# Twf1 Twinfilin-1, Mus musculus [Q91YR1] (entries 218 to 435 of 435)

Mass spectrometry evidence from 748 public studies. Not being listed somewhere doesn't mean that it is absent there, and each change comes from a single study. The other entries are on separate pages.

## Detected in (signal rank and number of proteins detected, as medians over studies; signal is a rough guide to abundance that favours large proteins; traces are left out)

- 4-cell embryo [no. 1300 of 3600 (2 studies, 1100 to 1500)]
- colon (Mus musculus with Citrobacter rodentium) [no. 1600 of 4700 (1 study)]
- retinal progenitor cells [no. 1600 of 4700 (1 study)]
- ventral tegmental area [no. 1300 of 3200 (1 study)]
- aortic arch [no. 1000 of 1900 (2 studies, 790 to 1300)]
- natural killer cells [no. 1600 of 4600 (2 studies, 1300 to 1900)]
- circle of Willis [no. 1500 of 4000 (1 study)]
- Pfa1 cells [no. 1500 of 4100 (1 study)]
- superior mesenteric artery [no. 1100 of 2400 (1 study)]
- EpH4 cells [no. 990 of 1800 (1 study)]
- aortic root [no. 1200 of 2400 (1 study)]
- bone marrow inflammatory monocytes [no. 1900 of 6700 (1 study)]
- forearm bone [no. 1900 of 6400 (1 study)]
- back skin dermis [no. 1000 of 1900 (1 study)]
- Y1 cells [no. 1400 of 3400 (1 study)]
- gastruloids [no. 1700 of 5000 (1 study)]
- cultured hippocampal neurons [no. 1600 of 4400 (1 study)]
- testis [no. 1700 of 5200 (9 studies, middle half 1300 to 2000)]
- RAW264.7 cells (Mus musculus with Streptococcus suis) [no. 1300 of 2800 (1 study)]
- blood plasma [no. 1200 of 2400 (1 study)]
- primary hepatocytes [no. 1700 of 4900 (2 studies, 930 to 2500)]
- calvaria [no. 1700 of 4600 (1 study)]
- pulmonary artery smooth muscle cells [no. 1200 of 2200 (1 study)]
- Th2 cells [no. 2100 of 7200 (2 studies, 2100 to 2200)]
- ear dermis [no. 1100 of 2000 (1 study)]
- mixed forebrain culture [no. 1400 of 3300 (1 study)]
- cortex [no. 1600 of 4200 (3 studies, 1300 to 2100)]
- leukemia stem cells [no. 2000 of 6100 (2 studies, 1100 to 2900)]
- diaphragm [no. 2000 of 6100 (1 study)]
- full-grown oocytes [no. 1600 of 3800 (2 studies, 1500 to 1600)]
- 1-cell embryo [no. 1300 of 2500 (1 study)]
- dentate gyrus granule cell layer [no. 1600 of 3700 (1 study)]
- inhibitory forebrain neurons [no. 1600 of 3800 (1 study)]
- muscle satellite cells [no. 1400 of 2700 (1 study)]
- 2-cell embryo [no. 1300 of 2200 (1 study)]
- cortical neurons (Mus musculus with West Nile virus) [no. 1900 of 4800 (1 study)]
- γδT17 cells [no. 2100 of 6100 (1 study)]
- heart left ventricle [no. 1900 of 4600 (4 studies, 1600 to 2400)]
- IMG microglial cells [no. 2500 of 7700 (2 studies, 2400 to 2500)]
- activated CD4+ T cells [no. 1900 of 4600 (2 studies, 1800 to 2100)]
- bone marrow neutrophils [no. 1800 of 4000 (3 studies, 1700 to 2000)]
- blood myeloid cells [no. 2200 of 6000 (1 study)]
- round spermatids [no. 2200 of 6100 (2 studies, 1800 to 2600)]
- brown adipose tissue [no. 1900 of 4700 (8 studies, middle half 1600 to 2200)]
- Ba/F3 cells [no. 2000 of 4900 (3 studies, 1500 to 2000)]
- lung neutrophils [no. 1800 of 4000 (2 studies, 1300 to 2300)]
- femur [no. 2300 of 6200 (1 study)]
- T cells [no. 2300 of 6100 (3 studies, 2000 to 3800)]
- pelvis [no. 2300 of 6100 (1 study)]
- BMA3.1A7 cells [no. 2200 of 5500 (1 study)]
- cerebrospinal fluid [no. 1500 of 2800 (1 study)]
- AML cells [no. 2200 of 5600 (1 study)]
- hippocampal CA pyramidal cell layer [no. 1800 of 3800 (1 study)]
- ML-1 cells [no. 2500 of 7000 (1 study)]
- lineage-negative bone marrow cells [no. 1900 of 4000 (1 study)]
- CD8+ T cells [no. 2500 of 6700 (11 studies, middle half 2300 to 3000)]
- cytotoxic T cells [no. 2500 of 6600 (5 studies, 950 to 3300)]
- NSC-34 cells [no. 2500 of 6300 (1 study)]
- heart [no. 2200 of 4600 (19 studies, middle half 2000 to 2600)]
- naive CD4+ T cells [no. 2100 of 4200 (2 studies, 1600 to 2700)]
- tail tendon [no. 1600 of 2300 (1 study)]
- left ventricle [no. 2300 of 4900 (3 studies, 2300 to 2900)]
- right atrium [no. 2500 of 5500 (2 studies)]
- medial prefrontal cortex [no. 1700 of 2400 (1 study)]
- induced regulatory T cells [no. 2100 of 3800 (1 study)]
- left atrium [no. 2500 of 5300 (2 studies, 2400 to 2600)]
- Purkinje cells [no. 1800 of 2600 (1 study)]
- N9 microglia [no. 2800 of 6300 (1 study)]
- bone marrow monocytes [no. 2300 of 4100 (1 study)]
- lymph node T cells [no. 3000 of 7000 (1 study)]
- soleus muscle [no. 2500 of 4800 (3 studies, 2200 to 2600)]
- synovial fluid cells [no. 2000 of 3100 (1 study)]
- activated B cells [no. 3300 of 7800 (2 studies, 2900 to 3700)]
- skeletal muscle [no. 2400 of 4200 (6 studies, 1300 to 2800)]
- naive CD8+ T cells [no. 2500 of 4300 (1 study)]
- CD4+ T cells [no. 3200 of 7100 (6 studies, 2200 to 4400)]
- muscle-tendon junction [no. 2300 of 3400 (1 study)]
- marginal zone B cells [no. 2800 of 4900 (1 study)]
- splenic marginal zone B cells [no. 2800 of 4900 (1 study)]
- Hoxb8-derived neutrophils [no. 2500 of 3900 (1 study)]
- T-cell blasts [no. 2600 of 4100 (1 study)]
- preCFU-E bone marrow progenitors [no. 2700 of 4400 (1 study)]
- preMegE bone marrow progenitors [no. 2700 of 4200 (1 study)]
- cardiomyocytes [no. 3100 of 5800 (2 studies, 2200 to 4000)]
- quadriceps muscle [no. 2600 of 4000 (1 study)]
- hematopoietic progenitor cells [no. 3400 of 6600 (1 study)]
- hippocampal graft (Homo sapiens with Mus musculus) [no. 3700 of 7600 (1 study)]
- mast cells [no. 3400 of 6600 (1 study)]
- spleen B cells [no. 3300 of 5900 (2 studies, 3100 to 3500)]
- Hoxb8 progenitor cells [no. 3000 of 4800 (1 study)]
- right ventricle [no. 3100 of 4900 (3 studies, 2400 to 3200)]
- B cells [no. 3100 of 4700 (2 studies, 2400 to 3800)]
- Th17 cells [no. 3500 of 6000 (1 study)]
- activated splenocytes [no. 3400 of 5000 (1 study)]
- mammary xenograft tumor (Homo sapiens with Mus musculus) [no. 4600 of 8100 (1 study)]

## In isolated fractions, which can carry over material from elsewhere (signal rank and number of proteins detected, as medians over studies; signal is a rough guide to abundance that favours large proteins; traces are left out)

- iKras PDAC cells, OOPS organic phase [no. 210 of 2600 (1 study)]
- gonadal white adipocytes, culture medium [no. 380 of 6900 (1 study)]
- embryonic fibroblasts, cytoplasm [no. 270 of 2000 (1 study)]
- hippocampus, cytosol [no. 610 of 7800 (1 study)]
- cortical cultures, culture medium (Mus musculus with Human alphaherpesvirus 1) [no. 380 of 2600 (1 study)]
- brain microvessels, microvascular fragments [no. 760 of 9100 (1 study)]
- cortical cultures, culture medium [no. 400 of 2500 (1 study)]
- mesothelial cells, cytosol [no. 540 of 4200 (1 study)]
- astrocytes, culture medium [no. 490 of 3400 (1 study)]
- small intestine, extracellular vesicles [no. 250 of 900 (1 study)]
- brain endothelial cells, culture medium [no. 390 of 2000 (1 study)]
- lung, nuclear extract [no. 760 of 7400 (1 study)]
- small intestinal epithelial cells, cytosol [no. 630 of 4900 (1 study)]
- intestinal organoids, mitochondria [no. 490 of 2700 (1 study)]
- liver, extracellular matrix [no. 510 of 2800 (1 study)]
- dermal microvascular endothelial cells, extracellular vesicles [no. 560 of 3300 (1 study)]
- bone marrow, cytoplasm [no. 860 of 7300 (1 study)]
- liver, post-nuclear supernatant [no. 650 of 3800 (1 study)]
- primary myoblasts, cytoplasm [no. 650 of 3800 (1 study)]
- cerebral cortex, cytosol [no. 970 of 8200 (1 study)]
- pancreatic cancer cells, culture medium [no. 580 of 2800 (1 study)]
- C2C12 cells, nucleus [no. 840 of 5800 (1 study)]
- hepatic stellate cells, cytosol [no. 620 of 3100 (1 study)]
- C2C12 cells, cytoplasm [no. 980 of 6900 (1 study)]
- T-cell blasts, T-cell immunological synaptosomes [no. 710 of 3300 (1 study)]
- cortical neurons, membranes [no. 550 of 1900 (1 study)]
- kidney, nuclear extract [no. 1100 of 7200 (1 study)]
- cerebral cortex, synaptoneurosomes [no. 1200 of 8600 (1 study)]
- small intestinal epithelial cells, membranes [no. 1000 of 6400 (1 study)]
- stem cells, chromatin [no. 880 of 4300 (1 study)]
- cerebral cortex, synaptosomes [no. 1200 of 8100 (1 study)]
- tail tendon, soluble fraction [no. 710 of 2600 (1 study)]
- cancer-associated fibroblasts, culture medium [no. 830 of 3400 (1 study)]
- embryonic fibroblasts, membranes [no. 880 of 3700 (1 study)]
- liver, cytoplasm [no. 1200 of 6600 (1 study)]
- bone marrow neutrophils, neutrophil extracellular traps (Mus musculus with SFTS virus) [no. 1000 of 4200 (1 study)]
- GT1-7 cells, mitochondria [no. 950 of 3400 (1 study)]
- retina outer nuclear layer, outer nuclear layer [no. 920 of 3200 (1 study)]
- pancreas, soluble fraction [no. 1000 of 4000 (1 study)]
- embryonic stem cells, cytosol [no. 960 of 3300 (1 study)]
- heart left ventricle, soluble fraction [no. 1000 of 3800 (1 study)]
- brain and spinal cord, myelin [no. 1100 of 4400 (1 study)]
- hippocampus, synaptosomes [no. 1300 of 5000 (3 studies, 1000 to 1400)]
- brown adipose tissue, mitochondria [no. 1200 of 4300 (1 study)]
- bone marrow neutrophils, neutrophil extracellular traps [no. 1200 of 4600 (1 study)]
- brain endothelial cells, extracellular vesicles [no. 1300 of 4900 (1 study)]
- cortical neuron neurites, neurites [no. 1300 of 4500 (1 study)]
- cortical neuron soma, soma [no. 1600 of 5800 (1 study)]
- striatum, synaptosomes [no. 1800 of 7800 (1 study)]
- liver, nuclear extract [no. 1700 of 6500 (1 study)]
- bone marrow, membranes [no. 2100 of 8900 (1 study)]

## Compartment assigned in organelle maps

- cytosol [E14TG2a cells]
- cytoplasm [liver]

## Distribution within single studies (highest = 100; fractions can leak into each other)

- lung 100, thymus 51, kidney 48, spleen 32
- cultured microglia 100, BV-2 cells 35, microglia 28
- small intestine 100, large intestine 91, kidney 80, stomach 79, down to heart 22
- paw skin 100, dorsal spinal cord 55, sciatic nerve 38, dorsal root ganglion 23
- fractions of neural stem cells: cytosol 100, whole 62, nucleus 26

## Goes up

- primary B cells from mouse lymph nodes | activated vs naive | 2.1x (n=3)
- splenic CD23+ B cells from mice, purified and stimulated in vitro | TLR9 ligand added vs none, in wild-type B cells stimulated with anti-IgM and anti-CD40 | 1.5x (n=4)
- splenic CD23+ B cells from mice, purified and stimulated in vitro | TLR9 ligand added vs none, in Rock1 knockout B cells stimulated with anti-IgM and anti-CD40 | 1.5x (n=4)
- blastocysts from C57BL/6J female x PWK/PhJ male mice, cultured in vitro from 8-cell embryos vs full-grown oocytes of C57BL/6J female mice | blastocyst vs full-grown oocyte | 1.5x (n=2)
- C2C12 mouse myotubes | sorafenib vs DMSO | 1.6x (n=3)
- cultured Kras-driven mouse cancer cells (PMXS vector control line) | interferon gamma vs untreated | 1.4x (n=3)
- isolated colonic epithelial cells of mice | epithelial Dhps deletion vs floxed control, both infected with Citrobacter rodentium | 1.9x (n=3)
- EpCAM+ colonic epithelial cells sorted from distal colon of C57BL/6 mice | C. rodentium-attached vs non-attached cells, wild-type infection at 6 dpi | 1.5x (n=3)
- EpCAM+ colonic epithelial cells sorted from distal colon of C57BL/6 mice | C. rodentium-attached vs non-attached cells, CRM12 infection at 6 dpi | 1.4x (n=3)
- epididymal visceral white adipose tissue of mice | 8 weeks high-fat diet vs 8 weeks regular chow | 2.1x (n=5)
- epididymal visceral white adipose tissue of mice | 4 weeks high-fat diet then 4 weeks chow vs 8 weeks regular chow | 1.8x (n=5)
- mini-gut organoids grown from mouse Lgr5+ intestinal stem cells in Matrigel | differentiated enterocyte-like state (Wnt inhibition with IWP-2) vs crypt-like state (Wnt stimulation with CHIR99021) | 3.1x (n=3)
- mini-gut organoids grown in Matrigel from mouse Lgr5+ intestinal stem cells | differentiated (Wnt inhibition, IWP-2) vs crypt-like (Wnt stimulation, CHIR99021) | 3x (n=3)
- quiescent primary lung fibroblasts from mice, grown to confluence in culture | 32 °C vs 37 °C, both in 350 mOsm/l medium | 1.5x (n=2)
- matrix vesicles isolated from extracellular matrix of MC3T3-E1 mouse osteoblast cultures | day 21 vs day 7 of osteogenic differentiation | 1.3x (n=3)
- primary hepatocytes isolated from liver of adult male C57BL/6NTac mice and 2D-cultured vs liver of adult male C57BL/6NTac mice | 24 h 2D culture of primary hepatocytes vs whole liver | 11x (n=8)
- right ventricle of mice | Pkp2 conditional knockout vs control | 1.4x (n=5)
- right ventricle of adult mice | high-fat diet, L-NAME and chronic hypoxia vs standard chow diet | 1.6x (n=4)
- right ventricle of adult mice | chronic hypoxia added to high-fat diet and L-NAME vs high-fat diet and L-NAME alone | 1.5x (n=5)
- back skin of adult mice | imiquimod with vehicle gel vs vehicle gel only | 1.7x (n=6)
- testes of adult mice | Mov10l1 conditional knockout vs littermate control | 1.6x (n=5)
- testis of six-week-old male C57 mice | NHWD870 (4 mg/kg, 3 weeks) vs untreated | 1.3x (n=3)

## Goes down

- conditioned medium of lethally irradiated mouse 3T3-J2 fibroblast feeder cells | low-quality vs standard-quality feeder layer, medium at 16 h | 1.8x (n=3)
- mouse embryonic fibroblasts and early iPSC colonies during reprogramming with Yamanaka factors | CYLD-deficient vs wild-type, day 4 of reprogramming | 1.9x (n=3)
- conditioned Opti-MEM medium (secretome) of doxycycline-induced Cas9 mouse embryonic fibroblasts | Dmxl1 and Dmxl2 double knockout vs control sgRNA | 1.8x (n=5)
- mouse embryonic stem cells (E14TG2a) differentiated towards epiblast-like cells | 48 h of epiblast-like cell induction vs untreated | 1.8x (n=4)
- mouse embryonic stem cells (E14TG2a) differentiated towards epiblast-like cells | 72 h of epiblast-like cell induction vs untreated | 2.3x (n=4)
- mouse E14Tg2a embryonic stem cells | epiblast-like stem cells (72 h) vs 2iL ground state | 1.7x (n=3)
- mouse embryonic stem cell-derived gastruloids | 48 h vs 0 h | 1.6x (n=3)
- mouse embryonic stem cell-derived gastruloids | 72 h vs 0 h | 1.8x (n=3)
- mouse embryonic stem cell-derived gastruloids | 96 h vs 0 h | 1.5x (n=3)
- neocortex lysate of CD-1 mice | P0 vs E17 | 1.5x (n=3)
- back skin of mice | old vs young | 1.3x (n=4)

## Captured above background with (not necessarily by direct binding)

- streptavidin pull-downs of biotinylated proteins from isolated cortical blood vessels of adult mice with astrocyte-specific AAV expression | astrocyte TurboID endfoot pull-down vs tdTomato control pull-down, both LPS-injected | quantified only in TurboID LPS (n=3)
- immunoprecipitates from the cytoplasmic fraction of mouse B16 melanoma cells | anti-EZH2 pull-down vs IgG control | quantified only in EZH2 IP (n=3)

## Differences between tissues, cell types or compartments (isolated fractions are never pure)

- Mus musculus | brain capillary fraction vs whole brain lysate | 2.1x lower (n=4)
- Mus musculus synaptic membranes | cerebellum vs hippocampus, males | 1.8x higher (n=4)
- Mus musculus | dorsal spinal cord vs dorsal root ganglia | 2.5x higher (n=6)
- Mus musculus nuclear extract | kidney vs liver, ZT4 | 2x higher (n=3)
- Mus musculus | lung vs kidney | 1.8x higher (n=3)
- Mus musculus nuclear extract | lung vs liver, ZT7 | 2.5x higher (n=3)
- Mus musculus nuclear extract | lung vs liver, ZT10 | 1.7x higher (n=3)
- mouse neural stem cells | nucleus vs whole cell input | 2.3x lower (n=4)
- mouse neural stem cells | nucleus vs cytosol | 3.9x lower (n=4)
- Mus musculus | sorted mast cells vs total peritoneal exudate cells | 1.9x lower (n=6)
- Mus musculus T-cell blasts | TIS vs parental cell lysate | 17x higher (n=3)
- Mus musculus T-cell blasts | exosomes vs parental cell lysate | 5.6x higher (n=3)
- Mus musculus T-cell blasts | TIS vs parental cell lysate | 5.3x higher (n=3)
- Mus musculus T-cell blasts | exosomes vs parental cell lysate | 4.9x higher (n=3)
- Mus musculus T-cell blasts | CD8+ vs CD4+ T-cell blast lysate | 1.7x higher (n=3)
- soleus muscle of mice, dissected into parts | tendon vs central muscle | 6.8x higher (n=4)
- soleus muscle of mice, dissected into parts | tendon vs muscle-tendon junction | 6.6x higher (n=4)

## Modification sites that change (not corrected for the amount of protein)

- S143 phosphorylation (Q91YR1): 3T3-L1 adipocytes differentiated in culture from fibroblasts | BCNU and auranofin (2 h) vs untreated, both without insulin | 4.6x higher (n=4)
- S143 phosphorylation (Q91YR1): 3T3-L1 adipocytes differentiated in culture from fibroblasts | BCNU and auranofin (2 h) vs untreated, both stimulated with insulin | 2.5x higher (n=4)
- S143 phosphorylation (Q91YR1): mouse 3T3-L1 adipocytes differentiated in culture | insulin (100 nM, 10 min) vs no insulin, in dexamethasone-treated cells | 2.1x higher (n=4)
- S143 phosphorylation (Q91YR1): mouse 3T3-L1 adipocytes differentiated in culture | chronic insulin vs untreated, both insulin-stimulated | 3.4x lower (n=4)
- S143 phosphorylation (Q91YR1): mouse 3T3-L1 adipocytes differentiated in culture | dexamethasone vs untreated, both insulin-stimulated | 1.9x lower (n=4)
- S143 phosphorylation (Q91YR1): mouse 3T3-L1 adipocytes differentiated in culture | TNF vs untreated, both insulin-stimulated | 1.7x lower (n=4)
- S143 phosphorylation (Q91YR1): Erk1-knockout, Erk2-null mouse embryonic stem cells expressing analogue-sensitive Erk2 Q103A and inducible cRAF-ErT2 | 4OHT induction of cRAF-ErT2 (2 h) vs non-induced, both with DMSO | 2.1x higher (n=3)
- S143 phosphorylation (Q91YR1): Erk1-knockout, Erk2-null mouse embryonic stem cells expressing analogue-sensitive Erk2 Q103A and inducible cRAF-ErT2 | 1-NM-PP1 vs DMSO pretreatment, both with 4OHT induction | 1.9x lower (n=3)
- S143 phosphorylation (Q91YR1): hippocampus of adult male C57BL/6N mice | pilocarpine-induced status epilepticus vs mock treatment, both 4 h after, diazepam given to both | 1.4x higher (n=4)
- S143 phosphorylation (Q91YR1): mouse mammary tumour cells with a conditional p38a (Mapk14) allele, SILAC-labelled cultures, phosphopeptide-enriched | p38a deletion (4-hydroxytamoxifen) vs ethanol vehicle | 2.1x higher (n=7)
- S167 phosphorylation (Q91YR1): hippocampus of adult male C57BL/6N mice | pilocarpine-induced status epilepticus vs mock treatment, both 4 h after, diazepam given to both | 1.5x lower (n=4)
- S2 phosphorylation (Q91YR1): 3T3-L1 adipocytes differentiated in culture from fibroblasts | insulin stimulation vs no insulin, both untreated | quantified only in control insulin (n=4)
- S322 phosphorylation (Q91YR1): hippocampus of adult male C57BL/6N mice | pilocarpine-induced status epilepticus vs mock treatment, both 4 h after, diazepam given to both | 1.3x lower (n=4)